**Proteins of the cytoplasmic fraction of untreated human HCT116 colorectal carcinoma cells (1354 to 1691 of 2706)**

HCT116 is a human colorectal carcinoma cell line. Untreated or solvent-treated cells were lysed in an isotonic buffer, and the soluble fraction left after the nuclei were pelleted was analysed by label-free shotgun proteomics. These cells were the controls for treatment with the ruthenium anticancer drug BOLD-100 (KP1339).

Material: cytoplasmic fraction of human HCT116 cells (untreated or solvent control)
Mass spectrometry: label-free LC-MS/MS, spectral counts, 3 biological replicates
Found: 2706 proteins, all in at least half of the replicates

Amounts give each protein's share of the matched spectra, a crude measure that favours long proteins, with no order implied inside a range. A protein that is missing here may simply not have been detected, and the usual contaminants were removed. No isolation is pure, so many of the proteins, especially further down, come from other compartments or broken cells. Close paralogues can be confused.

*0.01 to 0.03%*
gene	protein name
AARSD1	Alanyl-tRNA editing protein Aarsd1
AASDHPPT	L-aminoadipate-semialdehyde dehydrogenase-phosphopantetheinyl transferase
ABCF3	ATP-binding cassette sub-family F member 3
ACADSB	Short/branched chain specific acyl-CoA dehydrogenase, mitochondrial
ACSF3	Malonate--CoA ligase ACSF3, mitochondrial
ADAM10	Disintegrin and metalloproteinase domain-containing protein 10
ADAM9	Disintegrin and metalloproteinase domain-containing protein 9
ADI1	Acireductone dioxygenase
ALG2	Alpha-1,3/1,6-mannosyltransferase ALG2
AP3S1	AP-3 complex subunit sigma-1
ARFGAP2	ADP-ribosylation factor GTPase-activating protein 2
ARHGEF2	Rho guanine nucleotide exchange factor 2
ARIH2	E3 ubiquitin-protein ligase ARIH2
ARL1	ADP-ribosylation factor-like protein 1
ARL2	ADP-ribosylation factor-like protein 2
ARL8B	ADP-ribosylation factor-like protein 8B
ARPC1A	Actin-related protein 2/3 complex subunit 1A
ARPC3	Actin-related protein 2/3 complex subunit 3
ARPC5L	Actin-related protein 2/3 complex subunit 5-like protein
ATAD1	Outer mitochondrial transmembrane helix translocase
ATG3	Ubiquitin-like-conjugating enzyme ATG3
ATP1B1	Sodium/potassium-transporting ATPase subunit beta-1
ATP5MF	ATP synthase F(0) complex subunit f, mitochondrial
ATP5MG	ATP synthase F(0) complex subunit g, mitochondrial
ATP6V1C1	V-type proton ATPase subunit C 1
ATP6V1G1	V-type proton ATPase subunit G 1
BANF1	Barrier-to-autointegration factor
BCAP31	B-cell receptor-associated protein 31
BCAT2	Branched-chain-amino-acid aminotransferase, mitochondrial
BID	BH3-interacting domain death agonist
BIRC6	Dual E2 ubiquitin-conjugating enzyme/E3 ubiquitin-protein ligase BIRC6
BROX	BRO1 domain-containing protein BROX
BTF3L4	Transcription factor BTF3 homolog 4
CAMK2D	Calcium/calmodulin-dependent protein kinase type II subunit delta
CAV1	Caveolin-1
CBX1	Chromobox protein homolog 1
CD9	CD9 antigen
CDH1	Cadherin-1
CDK5RAP3	CDK5 regulatory subunit-associated protein 3
CERT1	Ceramide transfer protein
CFL2	Cofilin-2
CHCHD2P9	Putative coiled-coil-helix-coiled-coil-helix domain-containing protein CHCHD2P9, mitochondrial
CIAPIN1	Anamorsin
CISD1	CDGSH iron-sulfur domain-containing protein 1
CLINT1	Clathrin interactor 1
CLNS1A	Methylosome subunit pICln
CNBP	CCHC-type zinc finger nucleic acid binding protein
CNP	2',3'-cyclic-nucleotide 3'-phosphodiesterase
CNPY3	Protein canopy homolog 3
COLGALT1	Procollagen galactosyltransferase 1
COPS7A	COP9 signalosome complex subunit 7a
CORO1C	Coronin-1C
COX4I1	Cytochrome c oxidase subunit 4 isoform 1, mitochondrial
CPSF6	Cleavage and polyadenylation specificity factor subunit 6
CPT2	Carnitine O-palmitoyltransferase 2, mitochondrial
CSNK1A1	Casein kinase I isoform alpha
CTSC	Dipeptidyl peptidase 1
CTU2	Cytoplasmic tRNA 2-thiolation protein 2
CUL2	Cullin-2
CUL5	Cullin-5
DARS2	Aspartate--tRNA ligase, mitochondrial
DCAF7	DDB1- and CUL4-associated factor 7
DCK	Deoxycytidine kinase
DCTD	Deoxycytidylate deaminase
DCUN1D5	DCN1-like protein 5
DDRGK1	DDRGK domain-containing protein 1
DDX39A	ATP-dependent RNA helicase DDX39A
DECR1	2,4-dienoyl-CoA reductase [(3E)-enoyl-CoA-producing], mitochondrial
DIABLO	Diablo IAP-binding mitochondrial protein
DNAJA3	DnaJ homolog subfamily A member 3, mitochondrial
DNAJC8	DnaJ homolog subfamily C member 8
DNMT1	DNA (cytosine-5)-methyltransferase 1
DPP7	Dipeptidyl peptidase 2
DPP9	Dipeptidyl peptidase 9
DPYSL3	Dihydropyrimidinase-related protein 3
DRAP1	Dr1-associated corepressor
DUSP23	Dual specificity protein phosphatase 23
DUSP3	Dual specificity protein phosphatase 3
DYNLRB1	Dynein light chain roadblock-type 1
DYNLT1	Dynein light chain Tctex-type 1
ECH1	Delta(3,5)-Delta(2,4)-dienoyl-CoA isomerase, mitochondrial
EEA1	Early endosome antigen 1
EEF1E1	Eukaryotic translation elongation factor 1 epsilon-1
EFTUD2	116 kDa U5 small nuclear ribonucleoprotein component
EIF2B1	Translation initiation factor eIF2B subunit alpha
EIF2B5	Translation initiation factor eIF2B subunit epsilon
EIPR1	EARP and GARP complex-interacting protein 1
ELOC	Elongin-C
ELP2	Elongator complex protein 2
ELP3	Elongator complex protein 3
ERCC6L	DNA excision repair protein ERCC-6-like
ERI1	3'-5' exoribonuclease 1
ESYT2	Extended synaptotagmin-2
F11R	Junctional adhesion molecule A
FAF2	FAS-associated factor 2
FAHD2B	Oxaloacetate tautomerase FAHD2B, mitochondrial
FAM136A	Protein FAM136A
FAM98B	Protein FAM98B
FBXO22	F-box only protein 22
FERMT1	Fermitin family homolog 1
FNTA	Protein farnesyltransferase/geranylgeranyltransferase type-1 subunit alpha
FUS	RNA-binding protein FUS
GCLM	Glutamate--cysteine ligase regulatory subunit
GCSH	Glycine cleavage system H protein, mitochondrial
GEMIN4	Gem-associated protein 4
GIGYF2	GRB10-interacting GYF protein 2
GIT1	ARF GTPase-activating protein GIT1
GLUL	Glutamine synthetase
GMFB	Glia maturation factor beta
GMPPA	Mannose-1-phosphate guanylyltransferase regulatory subunit alpha
GMPR	GMP reductase 1
GNAS	Guanine nucleotide-binding protein G(s) subunit alpha isoforms XLas
GNL1	Guanine nucleotide-binding protein-like 1
GOLM1	Golgi membrane protein 1
GPD1L	Glycerol-3-phosphate dehydrogenase 1-like protein
GRWD1	Glutamate-rich WD repeat-containing protein 1
GTPBP10	GTP-binding protein 10
H2AC4	Histone H2A type 1-B/E
H2BC12	Histone H2B type 1-K
HADH	Hydroxyacyl-coenzyme A dehydrogenase, mitochondrial
HAGH	Hydroxyacylglutathione hydrolase, mitochondrial
HDAC1	Histone deacetylase 1
HEBP2	Heme-binding protein 2
HMBS	Porphobilinogen deaminase
HMGB2	High mobility group protein B2
HMGB3	High mobility group protein B3
HMGCL	Hydroxymethylglutaryl-CoA lyase, mitochondrial
HNRNPH2	Heterogeneous nuclear ribonucleoprotein H2
HNRNPUL2	Heterogeneous nuclear ribonucleoprotein U-like protein 2
HSP90AB4P	Putative heat shock protein HSP 90-beta 4
HSPA14	Heat shock 70 kDa protein 14
HTATIP2	Protein HTATIP2
HYPK	Huntingtin-interacting protein K
IFITM3	Interferon-induced transmembrane protein 3
IGBP1	Immunoglobulin-binding protein 1
ILVBL	2-hydroxyacyl-CoA lyase 2
IPO9	Importin-9
ITGAV	Integrin alpha-V
ITPA	Inosine triphosphate pyrophosphatase
KIFBP	KIF-binding protein
KLC3	Kinesin light chain 3
KTN1	Kinectin
L2HGDH	L-2-hydroxyglutarate dehydrogenase, mitochondrial
LACTB2	Endoribonuclease LACTB2
LAMC1	Laminin subunit gamma-1
LAMP1	Lysosome-associated membrane glycoprotein 1
LAMTOR5	Ragulator complex protein LAMTOR5
LARP4B	La-related protein 4B
LDLR	Low-density lipoprotein receptor
LRPAP1	Alpha-2-macroglobulin receptor-associated protein
LSM2	U6 snRNA-associated Sm-like protein LSm2
LSM3	U6 snRNA-associated Sm-like protein LSm3
LYPLA1	Acyl-protein thioesterase 1
LYPLAL1	Lysophospholipase-like protein 1
LYRM7	Complex III assembly factor LYRM7
MACROD1	ADP-ribose glycohydrolase MACROD1
MALT1	Mucosa-associated lymphoid tissue lymphoma translocation protein 1
MAPK3	Mitogen-activated protein kinase 3
MIA3	Transport and Golgi organization protein 1 homolog
MPI	Mannose-6-phosphate isomerase
MRPL14	Large ribosomal subunit protein uL14m
MRPL21	Large ribosomal subunit protein bL21m
MRPL4	Large ribosomal subunit protein uL4m
MRPL45	Large ribosomal subunit protein mL45
MRPL49	Large ribosomal subunit protein mL49
MRPS16	Small ribosomal subunit protein bS16m
MRPS17	Small ribosomal subunit protein uS17m
MRPS2	Small ribosomal subunit protein uS2m
MRPS34	Small ribosomal subunit protein mS34
MRPS35	Small ribosomal subunit protein mS35
MRPS9	Small ribosomal subunit protein uS9m
MSI2	RNA-binding protein Musashi homolog 2
MT-CO2	Cytochrome c oxidase subunit 2
NAPA	Alpha-soluble NSF attachment protein
NCAPH	Condensin complex subunit 2
NCBP1	Nuclear cap-binding protein subunit 1
NDRG3	Protein NDRG3
NDUFA11	NADH dehydrogenase [ubiquinone] 1 alpha subcomplex subunit 11
NDUFA13	NADH dehydrogenase [ubiquinone] 1 alpha subcomplex subunit 13
NDUFA5	NADH dehydrogenase [ubiquinone] 1 alpha subcomplex subunit 5
NDUFAF3	NADH dehydrogenase [ubiquinone] 1 alpha subcomplex assembly factor 3
NDUFB10	NADH dehydrogenase [ubiquinone] 1 beta subcomplex subunit 10
NDUFB4	NADH dehydrogenase [ubiquinone] 1 beta subcomplex subunit 4
NDUFS8	NADH dehydrogenase [ubiquinone] iron-sulfur protein 8, mitochondrial
NDUFV2	NADH dehydrogenase [ubiquinone] flavoprotein 2, mitochondrial
NELFCD	Negative elongation factor C/D
NIF3L1	NIF3-like protein 1
NLE1	Notchless protein homolog 1
NOLC1	Nucleolar and coiled-body phosphoprotein 1
NONO	Non-POU domain-containing octamer-binding protein
NPC2	NPC intracellular cholesterol transporter 2
NUCB2	Nucleobindin-2
NUDCD3	NudC domain-containing protein 3
NUDT2	Bis(5'-nucleosyl)-tetraphosphatase [asymmetrical]
NUP50	Nuclear pore complex protein Nup50
NUP62	Nuclear pore glycoprotein p62
NUP93	Nuclear pore complex protein Nup93
OGFOD1	Prolyl 3-hydroxylase OGFOD1
OSBPL9	Oxysterol-binding protein-related protein 9
OVCA2	Esterase OVCA2
PAIP1	Polyadenylate-binding protein-interacting protein 1
PALD1	Paladin
PAXX	Protein PAXX
PBDC1	Protein PBDC1
PCYOX1	Prenylcysteine oxidase 1
PCYT1A	Choline-phosphate cytidylyltransferase A
PDCL3	Phosducin-like protein 3
PDPR	Pyruvate dehydrogenase phosphatase regulatory subunit, mitochondrial
PEX14	Peroxisomal membrane protein PEX14
PGRMC2	Membrane-associated progesterone receptor component 2
PHPT1	14 kDa phosphohistidine phosphatase
PIP4K2C	Phosphatidylinositol 5-phosphate 4-kinase type-2 gamma
PIR	Pirin
PITHD1	PITH domain-containing protein 1
PKN1	Serine/threonine-protein kinase N1
POLR2B	DNA-directed RNA polymerase II subunit RPB2
POMP	Proteasome maturation protein
PON2	Serum paraoxonase/arylesterase 2
PPIH	Peptidyl-prolyl cis-trans isomerase H
PPP6R1	Serine/threonine-protein phosphatase 6 regulatory subunit 1
PRKACA	cAMP-dependent protein kinase catalytic subunit alpha
PRKCD	Protein kinase C delta type
PRKRA	Interferon-inducible double-stranded RNA-dependent protein kinase activator A
PROCR	Endothelial protein C receptor
PRPSAP2	Phosphoribosyl pyrophosphate synthase-associated protein 2
PRRC1	Protein PRRC1
PSMB6	Proteasome subunit beta type-6
PSMD9	26S proteasome non-ATPase regulatory subunit 9
PSMF1	Proteasome inhibitor PI31 subunit
PTK2	Focal adhesion kinase 1
PUS1	Pseudouridylate synthase 1 homolog
PUS7	Pseudouridylate synthase 7 homolog
QDPR	Dihydropteridine reductase
RAB21	Ras-related protein Rab-21
RAB3GAP1	Rab3 GTPase-activating protein catalytic subunit
RAC1	Ras-related C3 botulinum toxin substrate 1
RAC2	Ras-related C3 botulinum toxin substrate 2
RAD23A	UV excision repair protein RAD23 homolog A
RALA	Ras-related protein Ral-A
RBM3	RNA-binding protein 3
RECQL	ATP-dependent DNA helicase Q1
RER1	Protein RER1
RFC3	Replication factor C subunit 3
RGS10	Regulator of G-protein signaling 10
RIPK1	Receptor-interacting serine/threonine-protein kinase 1
RPAP3	RNA polymerase II-associated protein 3
RPE	Ribulose-phosphate 3-epimerase
RPL11	Large ribosomal subunit protein uL5
RPL32	Large ribosomal subunit protein eL32
RPS23	Small ribosomal subunit protein uS12
RPS25	Small ribosomal subunit protein eS25
RPS26	Small ribosomal subunit protein eS26
RPS27	Small ribosomal subunit protein eS27
RPS28	Small ribosomal subunit protein eS28
RSU1	Ras suppressor protein 1
S100A14	Protein S100-A14
S100A4	Protein S100-A4
SAMHD1	Deoxynucleoside triphosphate triphosphohydrolase SAMHD1
SAR1B	Small COPII coat GTPase SAR1B
SCD	Stearoyl-CoA desaturase
SCYL1	N-terminal kinase-like protein
SDF4	45 kDa calcium-binding protein
SEC13	Protein SEC13 homolog
SEC24B	Protein transport protein Sec24B
SEPTIN7	Septin-7
SF3B3	Splicing factor 3B subunit 3
SGPL1	Sphingosine-1-phosphate lyase 1
SH3GLB2	Endophilin-B2
SHPK	Sedoheptulokinase
SKIC8	Superkiller complex protein 8
SLC16A3	Monocarboxylate transporter 4
SLC1A5	Neutral amino acid transporter B(0)
SLC25A10	Mitochondrial dicarboxylate carrier
SLC25A4	ADP/ATP translocase 1
SLC29A1	Equilibrative nucleoside transporter 1
SLC2A1	Solute carrier family 2, facilitated glucose transporter member 1
SLC38A2	Sodium-coupled neutral amino acid symporter 2
SLC4A1AP	Kanadaptin
SMAP	Small acidic protein
SMC2	Structural maintenance of chromosomes protein 2
SMNDC1	Survival of motor neuron-related-splicing factor 30
SNAP29	Synaptosomal-associated protein 29
SNCG	Gamma-synuclein
SNRNP200	U5 small nuclear ribonucleoprotein 200 kDa helicase
SNRPA1	U2 small nuclear ribonucleoprotein A'
SNRPD1	Small nuclear ribonucleoprotein Sm D1
SNRPD2	Small nuclear ribonucleoprotein Sm D2
SNX6	Sorting nexin-6
SNX9	Sorting nexin-9
SPC24	Kinetochore protein Spc24
ST14	Suppressor of tumorigenicity 14 protein
STAM	Signal transducing adapter molecule 1
STAT3	Signal transducer and activator of transcription 3
STK3	Serine/threonine-protein kinase 3
SUCLA2	Succinate--CoA ligase [ADP-forming] subunit beta, mitochondrial
SYNJ2BP	Synaptojanin-2-binding protein
TACO1	Translational activator of cytochrome c oxidase 1
TARDBP	TAR DNA-binding protein 43
TBC1D4	TBC1 domain family member 4
TBCE	Tubulin-specific chaperone E
TBL1XR1	F-box-like/WD repeat-containing protein TBL1XR1
TCOF1	Treacle protein
TIMM8A	Mitochondrial import inner membrane translocase subunit Tim8 A
TM9SF4	Transmembrane 9 superfamily member 4
TMSB4X	Thymosin beta-4
TNPO2	Transportin-2
TNPO3	Transportin-3
TRAPPC3	Trafficking protein particle complex subunit 3
TRIP13	Pachytene checkpoint protein 2 homolog
TRNT1	CCA tRNA nucleotidyltransferase 1, mitochondrial
TSNAX	Translin-associated protein X
TST	Thiosulfate sulfurtransferase
TTC4	Tetratricopeptide repeat protein 4
TUBB2A	Tubulin beta-2A chain
TUBG1	Tubulin gamma-1 chain
U2AF1	Splicing factor U2AF 35 kDa subunit
UBE2M	NEDD8-conjugating enzyme Ubc12
UCHL3	Ubiquitin carboxyl-terminal hydrolase isozyme L3
UCK2	Uridine-cytidine kinase 2
UQCR10	Cytochrome b-c1 complex subunit 9
UQCRH	Cytochrome b-c1 complex subunit 6, mitochondrial
USP11	Ubiquitin carboxyl-terminal hydrolase 11
VCPIP1	Deubiquitinating protein VCPIP1
VPS28	Vacuolar protein sorting-associated protein 28 homolog
VPS36	Vacuolar protein-sorting-associated protein 36
VPS4A	Vacuolar protein sorting-associated protein 4A
WDHD1	WD repeat and HMG-box DNA-binding protein 1
WDR12	Ribosome biogenesis protein WDR12
WDR5	WD repeat-containing protein 5
WRNIP1	ATPase WRNIP1
XPO7	Exportin-7
XPOT	Exportin-T
XRCC4	DNA repair protein XRCC4
XRN2	5'-3' exoribonuclease 2
YRDC	Threonylcarbamoyl-AMP synthase
ZC3H15	Zinc finger CCCH domain-containing protein 15
ZC3HAV1	Zinc finger CCCH-type antiviral protein 1
ZNG1F	Zinc-regulated GTPase metalloprotein activator 1F